Title: Rho guanine nucleotide exchange factor 28 (ARHGEF28), Sus scrofa

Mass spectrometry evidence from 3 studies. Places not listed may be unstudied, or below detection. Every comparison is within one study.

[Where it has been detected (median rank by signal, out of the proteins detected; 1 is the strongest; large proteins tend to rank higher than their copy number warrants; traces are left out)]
- pancreatic ductal organoids; rank 3800 of 8300 (1 study)
- endometrium; rank 3300 of 5100 (1 study)
- pituitary gland; rank 4100 of 6400 (1 study)